**HLA class II histocompatibility antigen, DM beta chain (HLA-DMB), Homo sapiens [P28068]**

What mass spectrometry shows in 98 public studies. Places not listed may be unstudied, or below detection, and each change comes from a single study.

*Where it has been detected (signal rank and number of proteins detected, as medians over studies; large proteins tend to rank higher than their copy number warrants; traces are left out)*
* iPSC-derived microglia: rank 160 of 6500 (3 studies, 140 to 2500)
* monocyte-derived mature dendritic cells (Homo sapiens with Human alphaherpesvirus 1): rank 720 of 3900 (1 study)
* CD4+ CAR-T cells: rank 820 of 5100 (1 study)
* monocyte-derived mature dendritic cells (Homo sapiens with Human alphaherpesvirus 2): rank 780 of 3900 (1 study)
* monocyte-derived mature dendritic cells: rank 820 of 3900 (1 study)
* mature monocyte-derived dendritic cells (Homo sapiens with human herpesvirus 1): rank 900 of 3800 (1 study)
* mature monocyte-derived dendritic cells (Homo sapiens with human herpesvirus 2): rank 960 of 3800 (1 study)
* circulating osteoprogenitor cells: rank 830 of 2900 (1 study)
* mature monocyte-derived dendritic cells: rank 980 of 3800 (1 study)
* CD8+ CAR-T cells: rank 1300 of 6400 (1 study)
* naive B cells: rank 1000 of 3300 (2 studies, 690 to 1400)
* monocyte-derived macrophages: rank 1200 of 4300 (7 studies, 59 to 2400)
* macrophages: rank 1200 of 3600 (2 studies, 1100 to 1300)
* microglia: rank 1800 of 7200 (1 study)
* monocytes: rank 1100 of 2600 (2 studies, 950 to 1300)
* monocytes (Homo sapiens with Zika virus): rank 1200 of 2800 (1 study)
* chronic lymphocytic leukemia cells: rank 1400 of 3800 (3 studies, 880 to 1500)
* bronchoalveolar lavage fluid: rank 1700 of 4600 (1 study)
* monocyte-derived dendritic cells: rank 1200 of 2100 (1 study)
* mobilized peripheral blood CD34+ cells: rank 2600 of 8300 (1 study)
* CD8+ T cell clones: rank 1500 of 2800 (1 study)
* lung tumor: rank 2400 of 5700 (4 studies, 2200 to 3100)
* intermediate monocytes: rank 2100 of 4100 (1 study)
* adrenal gland: rank 2600 of 6300 (1 study)
* rectal cancer: rank 2100 of 4000 (1 study)
* jejunal mucosa: rank 2600 of 6400 (1 study)
* kidney: rank 1800 of 3000 (1 study)
* thoracic aorta: rank 2700 of 6800 (1 study)
* B cells: rank 2200 of 4400 (2 studies, 430 to 4100)
* T cells: rank 1900 of 3000 (1 study)
* RC-K8 cells: rank 3200 of 7800 (1 study)
* ovarian tumor: rank 3100 of 7300 (3 studies, 2400 to 4400)
* lung: rank 3100 of 7300 (2 studies, 2600 to 3600)
* JJN-3 cells: rank 3500 of 8400 (1 study)
* tonsil: rank 2700 of 5000 (1 study)
* colon: rank 2500 of 4400 (1 study)
* craniopharyngioma: rank 2800 of 5300 (1 study)
* head and neck squamous cell carcinoma tumor: rank 3800 of 9200 (1 study)
* jejunal enterocytes: rank 3200 of 6200 (1 study)
* melanoma: rank 3200 of 6100 (2 studies, 2400 to 4100)
* acute myeloid leukemia cells: rank 2700 of 4300 (1 study)
* AML cells: rank 3300 of 6000 (1 study)
* urinary bladder: rank 3000 of 4600 (1 study)
* liver: rank 3200 of 5000 (2 studies, 3100 to 3400)
* HMy2.C1R cells: rank 4100 of 7700 (1 study)
* pancreatic tumor: rank 4200 of 7600 (1 study)
* peripheral blood leukemia cells: rank 3600 of 5500 (1 study)
* iPSC-derived astrocytes (Homo sapiens with JC polyomavirus): rank 4300 of 7600 (1 study)
* skin: rank 3600 of 5400 (1 study)
* pleura: rank 3700 of 5500 (1 study)
* breast tumor: rank 4100 of 6700 (1 study)
* MelJuSo cells: rank 4200 of 6700 (1 study)
* leukemic stem/progenitor cells: rank 4500 of 7800 (1 study)
* JeKo-1 cells: rank 3800 of 5500 (1 study)
* A375R cells: rank 3900 of 5600 (1 study)
* liver metastasis: rank 4400 of 7000 (1 study)
* Ramos cells: rank 4400 of 6800 (1 study)
* CD34+ hematopoietic stem/progenitor cells: rank 4400 of 7000 (1 study)
* MDA-MB-231 cells: rank 5300 of 9400 (1 study)
* kidney cortex: rank 4300 of 6200 (1 study)
* SK-MEL-28 cells: rank 5900 of 11000 (1 study)
* colorectal tumor: rank 5700 of 10000 (1 study)
* breast: rank 5100 of 7300 (1 study)
* lymphoma cell lines: rank 6000 of 9100 (1 study)
* A375 cells: rank 5700 of 8100 (3 studies, 2500 to 6300)

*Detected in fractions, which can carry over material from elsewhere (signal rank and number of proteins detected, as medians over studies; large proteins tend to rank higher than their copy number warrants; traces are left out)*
* P493-6 cells, membranes: rank 220 of 2700 (1 study)
* lung, extracellular vesicles: rank 520 of 1800 (1 study)

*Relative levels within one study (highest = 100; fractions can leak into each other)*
* haematopoietic and lymphoid cancer cell lines 100, skin cancer cell lines 70, biliary tract cancer cell lines 62, prostate cancer cell lines 43, down to pleura cancer cell lines 8
* EBV B lymphoblastoid cells cell surface 100, TOM-1 cells cell surface 85, SUP-B15 cells cell surface 81, BV-173 cells cell surface 27, down to RS4;11 cells cell surface 9
* COG-LL-355h cells 100, TMD5 cells 40, 380 cells 37, COG-LL-319h cells 19, down to MHH-CALL-2 cells 8

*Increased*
* extracellular vesicles isolated from human amniotic fluid | term vs second trimester gestation | 17x (n=6)
* human blood outgrowth endothelial cells grown in culture | interferon gamma vs untreated | quantified only in BOEC IFNγ (n=3)
* cultured human brain endothelial cells | interferon gamma vs untreated | quantified only in Brain IFNγ (n=3)
* surgically resected breast tissue from patients with triple-negative breast cancer | triple-negative breast tumor vs matched adjacent non-tumor tissue | 1.7x (n=9)
* human HCC827 lung adenocarcinoma cells | gefitinib-resistant HCC827/GR vs parental HCC827 | quantified only in GR resistant (n=3)
* human HEK293T cells | chronic heat stress 39 °C for 4 days vs 37 °C, wild type | 3.1x (n=3)
* human HEK293T cells | chronic heat stress 39 °C for 4 days vs 37 °C, Hsp90β knockout | 2.1x (n=3)
* CD34-positive hematopoietic stem cells from mobilized peripheral blood of healthy donors, expanded in vitro | 14 days on 2D polystyrene vs day 0 | 5.8x (n=4)
* cultured human umbilical vein endothelial cells | interferon gamma vs untreated | quantified only in HUVEC IFNγ (n=3)
* human JMSU1 bladder cancer cells | erdafitinib-resistant vs parental | 2.2x (n=3)
* cultured human kidney endothelial cells | interferon gamma vs untreated | quantified only in Kidney IFNγ (n=3)
* formalin-fixed paraffin-embedded liver tissue from patients with hepatocellular carcinoma | lymphocyte-rich hepatocellular carcinoma vs adjacent normal tissue | 1.7x (n=13)
* liver tissue of adults | autoimmune hepatitis vs metabolic dysfunction-associated steatotic liver disease | 1.7x (n=15)
* cultured human liver endothelial cells | interferon gamma vs untreated | quantified only in Liver IFNγ (n=3)
* monocyte-derived myeloid cells from healthy human blood donors vs monocytes from healthy human blood donors | M1 macrophages vs monocytes | 1.8x (n=3)
* human MDA-MB-231 breast cancer cells | palbociclib (7 days) vs DMSO, in serum-containing medium | 4.8x (n=2)
* human MDA-MB-231 breast cancer cells | palbociclib (7 days) vs DMSO, serum-free medium for the last 24 h | 4.5x (n=3)
* human MM.1S multiple myeloma cells | YKL-06-102 (24 h) vs DMSO | 1.7x (n=2)
* surface proteins of human monocyte-derived macrophages differentiated in culture from CD14+ blood monocytes | interferon gamma (M1 polarisation) vs M-CSF-only control | 2.1x (n=2)
* PMA-differentiated human THP-1 macrophages | M1-like polarization (IFN-gamma + LPS) vs M0 macrophages | quantified only in M1 (n=3)

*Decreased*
* primary B cells isolated from human peripheral blood and cultured | EBV infection (2 days) vs uninfected | 1.8x (n=3)
* primary B cells isolated from human peripheral blood and cultured | EBV infection (4 days) vs uninfected | 2.4x (n=3)
* primary B cells isolated from human peripheral blood and cultured | EBV infection (7 days) vs uninfected | 2.7x (n=3)
* primary B cells isolated from human peripheral blood and cultured | EBV infection (14 days) vs uninfected | 3x (n=3)
* primary B cells isolated from human peripheral blood and cultured | EBV infection (28 days) vs uninfected | 3.6x (n=3)
* primary chronic lymphocytic leukemia B cells from peripheral blood of patients, cultured ex vivo | 48 h after BCR stimulation vs before stimulation | 2x (n=6)
* colon tissue from colorectal cancer patients | colorectal cancer tumor vs adjacent normal tissue | 1.9x (n=45)
* human LNCaP cells | compound T (48 h) vs DMSO | 1.7x (n=3)
* monocyte-derived myeloid cells from healthy human blood donors | CAF-induced MDSC vs immature dendritic cells | 2.4x (n=3)
* sonicate fluid from arthroplasty components removed at revision surgery from people | periprosthetic joint infection vs non-infectious arthroplasty failure | 2.3x (n=24)
* PMA-differentiated human THP-1 macrophages | fucoidan (50 µg/ml) vs no fucoidan, both M1-like polarized | 2.1x (n=3)

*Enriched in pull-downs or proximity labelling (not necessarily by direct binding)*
* anti-HA pull-downs from human A549 cells expressing HA-tagged viral proteins | HA-SARS-CoV ORF8 pull-down vs control pull-down | quantified only in SARS ORF8 (n=4)

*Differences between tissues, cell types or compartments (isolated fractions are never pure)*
* Homo sapiens | CD8+ T cells vs B cells | quantified only in B cells (n=4)
* Homo sapiens | monocytes vs CD8+ T cells | quantified only in Monocytes (n=4)
* Homo sapiens cell surface | RS4;11 B-ALL cells vs EBV B lymphoblastoid cells | 11x lower (n=3)